Sus scrofa XP_020954305.1 serine/arginine-rich splicing factor 3

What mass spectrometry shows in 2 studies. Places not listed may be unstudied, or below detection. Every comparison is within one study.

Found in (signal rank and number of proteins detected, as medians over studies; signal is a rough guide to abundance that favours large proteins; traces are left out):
• muscle satellite cells: rank 320 of 2700 (1 study)
• heart: rank 660 of 1700 (1 study)
• skeletal muscle: rank 840 of 1400 (1 study)